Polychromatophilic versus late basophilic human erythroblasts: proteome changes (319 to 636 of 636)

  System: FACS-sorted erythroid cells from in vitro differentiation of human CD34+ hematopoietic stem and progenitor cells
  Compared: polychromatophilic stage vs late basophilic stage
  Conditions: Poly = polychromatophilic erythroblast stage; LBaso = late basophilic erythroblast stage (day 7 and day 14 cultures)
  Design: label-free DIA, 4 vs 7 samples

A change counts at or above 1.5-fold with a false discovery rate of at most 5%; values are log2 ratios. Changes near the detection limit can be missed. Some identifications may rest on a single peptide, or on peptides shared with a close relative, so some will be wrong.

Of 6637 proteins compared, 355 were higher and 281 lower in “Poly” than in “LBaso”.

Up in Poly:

| gene | description | log2 ratio | consistent replicates |
| --- | --- | --- | --- |
| ACHE | Acetylcholinesterase | +0.9 | 4/4 |
| SLC22A4 | Solute carrier family 22 member 4 | +0.9 | 4/4 |
| IRF9 | Interferon regulatory factor 9 | +0.9 | 4/4 |
| ATAD2 | ATPase family AAA domain-containing protein 2 | +0.9 | 4/4 |
| SLC7A5 | Large neutral amino acids transporter small subunit 1 | +0.9 | 4/4 |
| LOC122394732 | Uncharacterized protein | +0.9 | 4/4 |
| FASTKD2 | FAST kinase domain-containing protein 2, mitochondrial | +0.9 | 4/4 |
| TUBA4A | Tubulin alpha-4A chain | +0.9 | 4/4 |
| SPTB | Spectrin beta chain, erythrocytic | +0.9 | 4/4 |
| OR10A4 | Olfactory receptor 10A4 | +0.9 | 4/4 |
| BCL2L11 | Bcl-2-like protein 11 | +0.9 | 4/4 |
| TANGO2 | Transport and Golgi organization protein 2 homolog | +0.9 | 4/4 |
| C2CD2L | Phospholipid transfer protein C2CD2L | +0.9 | 4/4 |
| ALAD | Delta-aminolevulinic acid dehydratase | +0.9 | 4/4 |
| H2AX | Histone H2AX | +0.9 | 4/4 |
| DMD | Dystrophin | +0.9 | 4/4 |
| FECH | Ferrochelatase, mitochondrial | +0.9 | 4/4 |
| PRKCD | Protein kinase C delta type | +0.9 | 4/4 |
| CEP57 | Centrosomal protein of 57 kDa | +0.9 | 4/4 |
| ABCA7 | Phospholipid-transporting ATPase ABCA7 | +0.9 | 4/4 |
| DSC2 | Desmocollin-2 | +0.9 | 4/4 |
| H1-1 | Histone H1.1 | +0.9 | 4/4 |
| ANK1 | Ankyrin-1 | +0.9 | 4/4 |
| H1-5 | Histone H1.5 | +0.9 | 4/4 |
| ANKRA2 | Ankyrin repeat family A protein 2 | +0.8 | 4/4 |
| ATAD2B | ATPase family AAA domain-containing protein 2B | +0.8 | 4/4 |
| STX2 | Syntaxin-2 | +0.8 | 4/4 |
| ATP1B2 | Sodium/potassium-transporting ATPase subunit beta-2 | +0.8 | 3/3 |
| HMGB2 | High mobility group protein B2 | +0.8 | 4/4 |
| PLSCR4 | Phospholipid scramblase 4 | +0.8 | 4/4 |
| LANCL3 | LanC-like protein 3 | +0.8 | 4/4 |
| CEBPB | CCAAT/enhancer-binding protein beta | +0.8 | 4/4 |
| Mgu | Uroporphyrinogen-III synthase | +0.8 | 4/4 |
| SRGAP2 | SLIT-ROBO Rho GTPase-activating protein 2 | +0.8 | 4/4 |
| PUM1 | Pumilio homolog 1 | +0.8 | 4/4 |
| USP16 | Ubiquitin carboxyl-terminal hydrolase 16 | +0.8 | 4/4 |
| PRDX2 | Peroxiredoxin-2 | +0.8 | 4/4 |
| CBR4 | 3-oxoacyl-[acyl-carrier-protein] reductase | +0.8 | 4/4 |
| NFE2 | Transcription factor NF-E2 45 kDa subunit | +0.8 | 4/4 |
| ZNHIT6 | Box C/D snoRNA protein 1 | +0.8 | 4/4 |
| CENPF | Centromere protein F | +0.8 | 4/4 |
| GLIPR2 | Golgi-associated plant pathogenesis-related protein 1 | +0.8 | 4/4 |
| HAGH | Hydroxyacylglutathione hydrolase, mitochondrial | +0.8 | 4/4 |
| CAT | Catalase | +0.8 | 4/4 |
| PDK1 | [Pyruvate dehydrogenase (acetyl-transferring)] kinase isozyme 1, mitochondrial | +0.8 | 4/4 |
| CCS | Copper chaperone for superoxide dismutase | +0.8 | 4/4 |
| CDC23 | Cell division cycle protein 23 homolog | +0.8 | 4/4 |
| H1-6 | Histone H1t | +0.8 | 4/4 |
| TUT7 | Terminal uridylyltransferase 7 | +0.8 | 4/4 |
| UBE2H | Ubiquitin-conjugating enzyme E2 H | +0.8 | 4/4 |
| AMPD3 | AMP deaminase 3 | +0.8 | 4/4 |
| SGO1 | Shugoshin 1 | +0.8 | 4/4 |
| DPYSL5 | Dihydropyrimidinase-related protein 5 | +0.8 | 4/4 |
| NRF1 | Nuclear respiratory factor 1 | +0.8 | 4/4 |
| RAB3IL1 | Guanine nucleotide exchange factor for Rab-3A | +0.8 | 4/4 |
| RSBN1L | Lysine-specific demethylase RSBN1L | +0.8 | 4/4 |
| MAGED2 | Melanoma-associated antigen D2 | +0.8 | 4/4 |
| CALCOCO1 | Calcium-binding and coiled-coil domain-containing protein 1 | +0.8 | 4/4 |
| LPIN2 | Phosphatidate phosphatase LPIN2 | +0.8 | 4/4 |
| TM7SF3 | Transmembrane 7 superfamily member 3 | +0.8 | 4/4 |
| PPME1 | Protein phosphatase methylesterase 1 | +0.8 | 4/4 |
| PEX1 | Peroxisomal ATPase PEX1 | +0.8 | 4/4 |
| CLSPN | Claspin | +0.8 | 4/4 |
| NCEH1 | Neutral cholesterol ester hydrolase 1 | +0.8 | 4/4 |
| ASNS | Asparagine synthetase [glutamine-hydrolyzing] | +0.8 | 4/4 |
| TUBG1 | Tubulin gamma-1 chain | +0.8 | 4/4 |
| CHMP2A | Charged multivesicular body protein 2a | +0.8 | 4/4 |
| WIPI1 | WD repeat domain phosphoinositide-interacting protein 1 | +0.8 | 4/4 |
| IFT122 | Intraflagellar transport protein 122 homolog | +0.8 | 4/4 |
| NBEAL2 | Neurobeachin-like protein 2 | +0.8 | 4/4 |
| H3C1 | Histone H3.1 | +0.8 | 4/4 |
| OPTN | Optineurin | +0.8 | 4/4 |
| MLYCD | Malonyl-CoA decarboxylase, mitochondrial | +0.8 | 4/4 |
| SVBP | Small vasohibin-binding protein | +0.8 | 4/4 |
| LRIG1 | Leucine-rich repeats and immunoglobulin-like domains protein 1 | +0.8 | 4/4 |
| TMEM233 | Transmembrane protein 233 | +0.8 | 4/4 |
| CKAP2L | Cytoskeleton-associated protein 2-like | +0.8 | 4/4 |
| YPEL5 | Protein yippee-like 5 | +0.7 | 4/4 |
| GYPB | Glycophorin-B | +0.7 | 4/4 |
| KIF21B | Kinesin-like protein KIF21B | +0.7 | 4/4 |
| POMT1 | Isoform of Q9Y6A1, Protein O-mannosyl-transferase 1 | +0.7 | 4/4 |
| HP1BP3 | Heterochromatin protein 1-binding protein 3 | +0.7 | 4/4 |
| ESCO2 | N-acetyltransferase ESCO2 | +0.7 | 4/4 |
| TPX2 | Targeting protein for Xklp2 | +0.7 | 4/4 |
| CENPL | Centromere protein L | +0.7 | 4/4 |
| SLC3A2 | Amino acid transporter heavy chain SLC3A2 | +0.7 | 4/4 |
| KLF1 | Krueppel-like factor 1 | +0.7 | 4/4 |
| ARL8B | ADP-ribosylation factor-like protein 8B | +0.7 | 4/4 |
| ECT2 | Protein ECT2 | +0.7 | 4/4 |
| RAD23A | UV excision repair protein RAD23 homolog A | +0.7 | 4/4 |
| MARCHF8 | E3 ubiquitin-protein ligase MARCHF8 | +0.7 | 4/4 |
| MOSPD1 | Motile sperm domain-containing protein 1 | +0.7 | 4/4 |
| UBXN6 | UBX domain-containing protein 6 | +0.7 | 4/4 |
| YTHDC2 | 3'-5' RNA helicase YTHDC2 | +0.7 | 4/4 |
| SPO11 | Meiotic recombination protein SPO11 | +0.7 | 4/4 |
| DHRS13 | Dehydrogenase/reductase SDR family member 13 | +0.7 | 4/4 |
| MAP2K3 | Dual specificity mitogen-activated protein kinase kinase 3 | +0.7 | 4/4 |
| SQOR | Sulfide:quinone oxidoreductase, mitochondrial | +0.7 | 4/4 |
| AGO2 | Protein argonaute-2 | +0.7 | 4/4 |
| DYNLL2 | Dynein light chain 2, cytoplasmic | +0.7 | 4/4 |
| TANK | TRAF family member-associated NF-kappa-B activator | +0.7 | 4/4 |
| SULT1A3/SULT1A4/SULT1A1 | Sulfotransferase 1A3 | +0.7 | 4/4 |
| PPM1D | Protein phosphatase 1D | +0.7 | 3/3 |
| H4C1 | Histone H4 | +0.7 | 4/4 |
| PCK2 | Phosphoenolpyruvate carboxykinase [GTP], mitochondrial | +0.7 | 4/4 |
| GUK1 | Guanylate kinase | +0.7 | 4/4 |
| JMY | Junction-mediating and -regulatory protein | +0.7 | 4/4 |
| PISD | Phosphatidylserine decarboxylase proenzyme, mitochondrial | +0.7 | 4/4 |
| PRDX5 | Peroxiredoxin-5, mitochondrial | +0.7 | 4/4 |
| RBM38 | RNA-binding protein 38 | +0.7 | 4/4 |
| NAPB | Beta-soluble NSF attachment protein | +0.7 | 4/4 |
| TMCO1 | Calcium load-activated calcium channel | +0.7 | 4/4 |
| PYCR2 | Pyrroline-5-carboxylate reductase 2 | +0.7 | 4/4 |
| ZBTB14 | Zinc finger and BTB domain-containing protein 14 | +0.7 | 4/4 |
| BLVRB | Flavin reductase (NADPH) | +0.7 | 4/4 |
| MYL4 | Myosin light chain 4 | +0.7 | 4/4 |
| CYSTM1 | Cysteine-rich and transmembrane domain-containing protein 1 | +0.7 | 4/4 |
| CDCA5 | Sororin | +0.7 | 4/4 |
| KIF23 | Kinesin-like protein KIF23 | +0.7 | 4/4 |
| PKM | Isoform of P14618, Pyruvate kinase | +0.7 | 4/4 |
| SAMD1 | Sterile alpha motif domain-containing protein 1 | +0.7 | 4/4 |
| RILP | Rab-interacting lysosomal protein | +0.7 | 4/4 |
| SNX22 | Sorting nexin-22 | +0.7 | 4/4 |
| GCLM | Glutamate--cysteine ligase regulatory subunit | +0.7 | 4/4 |
| AK1 | Adenylate kinase isoenzyme 1 | +0.7 | 4/4 |
| SEC14L4 | SEC14-like protein 4 | +0.7 | 4/4 |
| LIX1L | LIX1-like protein | +0.7 | 4/4 |
| GFUS | GDP-L-fucose synthase | +0.7 | 4/4 |
| IPO4 | Importin-4 | +0.7 | 4/4 |
| CENPC | Centromere protein C | +0.7 | 4/4 |
| IMPA2 | Inositol monophosphatase 2 | +0.7 | 4/4 |
| TMPO | Isoform of P42166, Lamina-associated polypeptide 2, isoforms beta/gamma | +0.7 | 4/4 |
| CCDC90B | Coiled-coil domain-containing protein 90B, mitochondrial | +0.7 | 4/4 |
| EPB41 | Protein 4.1 | +0.7 | 4/4 |
| BSDC1 | BSD domain-containing protein 1 | +0.7 | 4/4 |
| AARS1 | Alanine--tRNA ligase, cytoplasmic | +0.7 | 4/4 |
| CKAP2 | Cytoskeleton-associated protein 2 | +0.7 | 4/4 |
| DCAF11 | DDB1- and CUL4-associated factor 11 | +0.7 | 4/4 |
| MDM1 | Nuclear protein MDM1 | +0.7 | 4/4 |
| RAB3IP | Rab-3A-interacting protein | +0.7 | 4/4 |
| PCNT | Pericentrin | +0.7 | 4/4 |
| HBQ1 | Hemoglobin subunit theta-1 | +0.7 | 4/4 |
| RACGAP1 | Rac GTPase-activating protein 1 | +0.7 | 4/4 |
| MARK3 | MAP/microtubule affinity-regulating kinase 3 | +0.7 | 4/4 |
| CDCA8 | Borealin | +0.7 | 4/4 |
| PRDX6 | Peroxiredoxin-6 | +0.7 | 4/4 |
| GDI1 | Rab GDP dissociation inhibitor alpha | +0.7 | 4/4 |
| SSBP2 | Single-stranded DNA-binding protein 2 | +0.7 | 4/4 |
| NATD1 | Protein NATD1 | +0.7 | 4/4 |
| PXK | PX domain-containing protein kinase-like protein | +0.7 | 4/4 |
| SRR | Serine racemase | +0.7 | 4/4 |
| H3-7 | Histone H3-7 | +0.7 | 4/4 |
| PPOX | Protoporphyrinogen oxidase | +0.7 | 4/4 |
| INPP5K | Inositol polyphosphate 5-phosphatase K | +0.7 | 4/4 |
| RFX1 | MHC class II regulatory factor RFX1 | +0.6 | 4/4 |
| ITPRIP | Inositol 1,4,5-trisphosphate receptor-interacting protein | +0.6 | 4/4 |
| SYTL4 | Synaptotagmin-like protein 4 | +0.6 | 4/4 |
| CD2AP | CD2-associated protein | +0.6 | 4/4 |
| SBF1 | Myotubularin-related protein 5 | +0.6 | 4/4 |
| ARHGAP23 | Rho GTPase-activating protein 23 | +0.6 | 4/4 |
| SH3BGRL3 | SH3 domain-binding glutamic acid-rich-like protein 3 | +0.6 | 4/4 |
| FGFR1OP2 | FGFR1 oncogene partner 2 | +0.6 | 4/4 |
| ENO2 | Gamma-enolase | +0.6 | 4/4 |
| PRDX1 | Peroxiredoxin-1 | +0.6 | 4/4 |
| CBS | Cystathionine beta-synthase | +0.6 | 4/4 |
| EHBP1L1 | EH domain-binding protein 1-like protein 1 | +0.6 | 4/4 |
| MANBA | Beta-mannosidase | +0.6 | 4/4 |
| STRN3 | Striatin-3 | +0.6 | 4/4 |
| ASAP1 | Arf-GAP with SH3 domain, ANK repeat and PH domain-containing protein 1 | +0.6 | 4/4 |
| PNPLA8 | Calcium-independent phospholipase A2-gamma | +0.6 | 4/4 |
| RPS26 | Small ribosomal subunit protein eS26 | +0.6 | 4/4 |
| TGFBRAP1 | Transforming growth factor-beta receptor-associated protein 1 | +0.6 | 4/4 |
| ACADS | Short-chain specific acyl-CoA dehydrogenase, mitochondrial | +0.6 | 4/4 |
| SLC6A19 | Sodium-dependent neutral amino acid transporter B(0)AT1 | +0.6 | 4/4 |
| SP2 | Transcription factor Sp2 | +0.6 | 4/4 |
| MOB1B | MOB kinase activator 1B | +0.6 | 4/4 |
| PPM1B | Protein phosphatase 1B | +0.6 | 4/4 |
| SLC1A4 | Neutral amino acid transporter A | +0.6 | 4/4 |
| PC | Pyruvate carboxylase, mitochondrial | +0.6 | 4/4 |
| TERF2IP | Telomeric repeat-binding factor 2-interacting protein 1 | +0.6 | 4/4 |
| AURKB | Aurora kinase B | +0.6 | 4/4 |
| FNBP1L | Formin-binding protein 1-like | +0.6 | 4/4 |
| CRLF3 | Cytokine receptor-like factor 3 | +0.6 | 4/4 |
| SYNJ1 | Synaptojanin-1 | +0.6 | 4/4 |
| ACTA2/ACTG2 | Actin, aortic smooth muscle | +0.6 | 4/4 |
| CARHSP1 | Calcium-regulated heat-stable protein 1 | +0.6 | 4/4 |
| LLGL1 | Lethal(2) giant larvae protein homolog 1 | +0.6 | 4/4 |
| RRM2 | Ribonucleoside-diphosphate reductase subunit M2 | +0.6 | 4/4 |
| HPS1 | BLOC-3 complex member HPS1 | +0.6 | 4/4 |
| ZNF806 | Zinc finger protein 806 | +0.6 | 4/4 |
| MAPKAP1 | Target of rapamycin complex 2 subunit MAPKAP1 | +0.6 | 4/4 |
| CLCN2 | Chloride channel protein 2 | +0.6 | 4/4 |
| CASP8AP2 | CASP8-associated protein 2 | +0.6 | 4/4 |
| MTURN | Maturin | +0.6 | 4/4 |
| INCENP | Inner centromere protein | +0.6 | 4/4 |
| WDR91 | WD repeat-containing protein 91 | +0.6 | 4/4 |
| TSC22D2 | TSC22 domain family protein 2 | +0.6 | 4/4 |
| SLC2A4 | Solute carrier family 2, facilitated glucose transporter member 4 | +0.6 | 4/4 |
| SLC25A42 | Mitochondrial coenzyme A transporter SLC25A42 | +0.6 | 4/4 |
| KAT2B | Histone acetyltransferase KAT2B | +0.6 | 4/4 |

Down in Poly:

| gene | name | log2 ratio | consistent replicates |
| --- | --- | --- | --- |
| TTI2 | TELO2-interacting protein 2 | -0.8 | 4/4 |
| MGAT1 | Alpha-1,3-mannosyl-glycoprotein 2-beta-N-acetylglucosaminyltransferase | -0.8 | 4/4 |
| GRAMD4 | GRAM domain-containing protein 4 | -0.7 | 3/3 |
| UBN2 | Ubinuclein-2 | -0.7 | 4/4 |
| RPL36 | Large ribosomal subunit protein eL36 | -0.7 | 4/4 |
| CBX2 | Chromobox protein homolog 2 | -0.7 | 4/4 |
| CGAS | Cyclic GMP-AMP synthase | -0.7 | 4/4 |
| WDR43 | WD repeat-containing protein 43 | -0.7 | 4/4 |
| RPUSD3 | Mitochondrial mRNA pseudouridine synthase RPUSD3 | -0.7 | 3/3 |
| MRM1 | rRNA methyltransferase 1, mitochondrial | -0.7 | 4/4 |
| BYSL | Bystin | -0.7 | 4/4 |
| GRSF1 | G-rich sequence factor 1 | -0.7 | 4/4 |
| CDK6 | Cyclin-dependent kinase 6 | -0.7 | 4/4 |
| CASP4 | Caspase-4 | -0.7 | 3/3 |
| MRNIP | MRN complex-interacting protein | -0.7 | 2/2 |
| MLH3 | DNA mismatch repair protein Mlh3 | -0.7 | 3/3 |
| UBXN8 | UBX domain-containing protein 8 | -0.7 | 3/3 |
| DHCR24 | Delta(24)-sterol reductase | -0.7 | 4/4 |
| PLA2G4A | Cytosolic phospholipase A2 | -0.7 | 4/4 |
| REXO1 | RNA exonuclease 1 homolog | -0.7 | 3/3 |
| FAM3C | Protein FAM3C | -0.7 | 4/4 |
| LRRC41 | Isoform of Q15345, Leucine-rich repeat-containing protein 41 | -0.7 | 4/4 |
| ZFP36L2 | mRNA decay activator protein ZFP36L2 | -0.7 | 4/4 |
| DHX33 | ATP-dependent RNA helicase DHX33 | -0.7 | 4/4 |
| BMS1 | Ribosome biogenesis protein BMS1 homolog | -0.7 | 4/4 |
| CNRIP1 | CB1 cannabinoid receptor-interacting protein 1 | -0.7 | 4/4 |
| SCARB1 | Scavenger receptor class B member 1 | -0.7 | 3/3 |
| DDX10 | Probable ATP-dependent RNA helicase DDX10 | -0.7 | 4/4 |
| HEATR3 | HEAT repeat-containing protein 3 | -0.7 | 4/4 |
| ZCCHC7 | Zinc finger CCHC domain-containing protein 7 | -0.7 | 4/4 |
| ISYNA1 | Inositol-3-phosphate synthase 1 | -0.7 | 4/4 |
| POLR1B | DNA-directed RNA polymerase I subunit RPA2 | -0.7 | 4/4 |
| NOL11 | Nucleolar protein 11 | -0.7 | 4/4 |
| NOC4L | Nucleolar complex protein 4 homolog | -0.7 | 4/4 |
| DIMT1 | Dimethyladenosine transferase | -0.7 | 4/4 |
| FKBP11 | Peptidyl-prolyl cis-trans isomerase FKBP11 | -0.7 | 4/4 |
| UTP11 | Probable U3 small nucleolar RNA-associated protein 11 | -0.7 | 4/4 |
| CACUL1 | CDK2-associated and cullin domain-containing protein 1 | -0.7 | 4/4 |
| CDK5 | Cyclin-dependent kinase 5 | -0.7 | 4/4 |
| IDI1 | Isopentenyl-diphosphate Delta-isomerase 1 | -0.7 | 4/4 |
| UTP4 | U3 small nucleolar RNA-associated protein 4 homolog | -0.7 | 4/4 |
| DMAC1 | Distal membrane-arm assembly complex protein 1 | -0.7 | 4/4 |
| VPS13D | Intermembrane lipid transfer protein VPS13D | -0.7 | 4/4 |
| NOP14 | Nucleolar protein 14 | -0.7 | 4/4 |
| ANAPC4 | Anaphase-promoting complex subunit 4 | -0.7 | 4/4 |
| TPD52 | Tumor protein D52 | -0.7 | 4/4 |
| NMD3 | 60S ribosomal export protein NMD3 | -0.7 | 4/4 |
| SCAP | Sterol regulatory element-binding protein cleavage-activating protein | -0.7 | 4/4 |
| NAT10 | RNA cytidine acetyltransferase | -0.7 | 4/4 |
| TTC27 | Tetratricopeptide repeat protein 27 | -0.7 | 4/4 |
| SPATS2 | Spermatogenesis-associated serine-rich protein 2 | -0.7 | 4/4 |
| TANGO6 | Transport and Golgi organization protein 6 homolog | -0.7 | 3/3 |
| WDR36 | WD repeat-containing protein 36 | -0.7 | 4/4 |
| ANXA4 | Annexin A4 | -0.7 | 4/4 |
| RPP25L | Ribonuclease P protein subunit p25-like protein | -0.7 | 4/4 |
| KIAA0319L | Dyslexia-associated protein KIAA0319-like protein | -0.7 | 4/4 |
| MRPS6 | Small ribosomal subunit protein bS6m | -0.7 | 4/4 |
| PHYH | Phytanoyl-CoA dioxygenase, peroxisomal | -0.7 | 4/4 |
| SLC25A19 | Mitochondrial thiamine pyrophosphate carrier | -0.7 | 3/3 |
| REPIN1 | DNA-binding protein REPIN1 | -0.7 | 4/4 |
| TRAPPC2/TRAPPC2B | Trafficking protein particle complex subunit 2 | -0.7 | 4/4 |
| S100A11 | Protein S100-A11 | -0.7 | 4/4 |
| ANKRD27 | Ankyrin repeat domain-containing protein 27 | -0.7 | 4/4 |
| NEU3 | Sialidase-3 | -0.7 | 3/3 |
| EPB41L2 | Isoform of O43491, Band 4.1-like protein 2 | -0.7 | 4/4 |
| S1PR4 | Sphingosine 1-phosphate receptor 4 | -0.7 | 4/4 |
| TRIAP1 | TP53-regulated inhibitor of apoptosis 1 | -0.7 | 4/4 |
| MOB3A | MOB kinase activator 3A | -0.6 | 3/3 |
| GTF2H3 | General transcription factor IIH subunit 3 | -0.6 | 4/4 |
| SGPP1 | Sphingosine-1-phosphate phosphatase 1 | -0.6 | 4/4 |
| DHCR7 | 7-dehydrocholesterol reductase | -0.6 | 4/4 |
| ADAM17 | Disintegrin and metalloproteinase domain-containing protein 17 | -0.6 | 3/3 |
| CSNK1D | Casein kinase I isoform delta | -0.6 | 4/4 |
| PNO1 | RNA-binding protein PNO1 | -0.6 | 4/4 |
| NTMT1 | N-terminal Xaa-Pro-Lys N-methyltransferase 1 | -0.6 | 4/4 |
| DCUN1D5 | DCN1-like protein 5 | -0.6 | 4/4 |
| URB1 | Nucleolar pre-ribosomal-associated protein 1 | -0.6 | 4/4 |
| SUPT7L | STAGA complex 65 subunit gamma | -0.6 | 4/4 |
| BOP1 | Ribosome biogenesis protein BOP1 | -0.6 | 4/4 |
| NDRG3 | Protein NDRG3 | -0.6 | 4/4 |
| NOP53 | Ribosome biogenesis protein NOP53 | -0.6 | 4/4 |
| NOC2L | Nucleolar complex protein 2 homolog | -0.6 | 4/4 |
| USP22 | Ubiquitin carboxyl-terminal hydrolase 22 | -0.6 | 3/3 |
| PLD1 | Phospholipase D1 | -0.6 | 4/4 |
| GTF2H1 | General transcription factor IIH subunit 1 | -0.6 | 4/4 |
| RNF170 | E3 ubiquitin-protein ligase RNF170 | -0.6 | 4/4 |
| TTI1 | TELO2-interacting protein 1 homolog | -0.6 | 4/4 |
| RRP1 | Ribosomal RNA processing protein 1 homolog A | -0.6 | 4/4 |
| FCF1 | rRNA-processing protein FCF1 homolog | -0.6 | 4/4 |
| PRMT1 | Protein arginine N-methyltransferase 1 | -0.6 | 4/4 |
| NOL6 | Nucleolar protein 6 | -0.6 | 4/4 |
| RPF1 | Ribosome production factor 1 | -0.6 | 4/4 |
| URB2 | Unhealthy ribosome biogenesis protein 2 homolog | -0.6 | 4/4 |
| DAP3 | Small ribosomal subunit protein mS29 | -0.6 | 4/4 |
| EMG1 | Ribosomal RNA small subunit methyltransferase NEP1 | -0.6 | 4/4 |
| NBR1 | Next to BRCA1 gene 1 protein | -0.6 | 4/4 |
| RRBP1 | Ribosome-binding protein 1 | -0.6 | 4/4 |
| HS2ST1 | Heparan sulfate 2-O-sulfotransferase 1 | -0.6 | 4/4 |
| TYMS | Thymidylate synthase | -0.6 | 4/4 |
| VPS37B | Vacuolar protein sorting-associated protein 37B | -0.6 | 4/4 |
| TNIK | TRAF2 and NCK-interacting protein kinase | -0.6 | 3/3 |
| APOL2 | Apolipoprotein L2 | -0.6 | 4/4 |
| CORO1B | Coronin-1B | -0.6 | 4/4 |
| NOP16 | Nucleolar protein 16 | -0.6 | 4/4 |
| ARHGAP15 | Rho GTPase-activating protein 15 | -0.6 | 4/4 |
| S100A8 | Protein S100-A8 | -0.6 | 4/4 |
| MAPKAPK3 | MAP kinase-activated protein kinase 3 | -0.6 | 4/4 |
| DDX49 | Probable ATP-dependent RNA helicase DDX49 | -0.6 | 4/4 |
| DDX52 | Probable ATP-dependent RNA helicase DDX52 | -0.6 | 4/4 |
| TSPAN13 | Tetraspanin-13 | -0.6 | 4/4 |
| ITM2B | Integral membrane protein 2B | -0.6 | 4/4 |
| POGLUT2 | Protein O-glucosyltransferase 2 | -0.6 | 4/4 |
| INO80B | INO80 complex subunit B | -0.6 | 2/2 |
| POLE4 | DNA polymerase epsilon subunit 4 | -0.6 | 4/4 |
| PSME3 | Proteasome activator complex subunit 3 | -0.6 | 4/4 |
| SLC5A6 | Sodium-dependent multivitamin transporter | -0.6 | 2/2 |
| FAM3A | Protein FAM3A | -0.6 | 4/4 |
| DIP2B | Disco-interacting protein 2 homolog B | -0.6 | 4/4 |